Slc43a1 (Solute carrier family 43 member 1), Rattus norvegicus

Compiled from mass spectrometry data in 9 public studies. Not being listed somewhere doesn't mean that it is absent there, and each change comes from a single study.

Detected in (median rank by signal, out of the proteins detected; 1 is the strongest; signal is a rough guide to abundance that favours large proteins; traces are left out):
* blood | #22 of 1400 (1 study)
* submandibular gland | #1100 of 4700 (1 study)
* primitive heart tube | #3200 of 7100 (1 study)
* liver | #3300 of 5600 (2 studies, 2400 to 4300)
* heart primordium | #3900 of 7200 (1 study)
* right atrium | #3800 of 5700 (1 study)
* left atrium | #3900 of 5600 (1 study)
* neurointermediate lobe of pituitary | #4900 of 7800 (1 study)

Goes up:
* left ventricular myocardium of adult male Sprague-Dawley rats | 4 h after 13.5 min ischemia-reperfusion vs early time point, without preconditioning | 2.5-fold (n=8)
* lung tissue of rats | 3 h after oleic acid vs before treatment | 2.6-fold (n=3)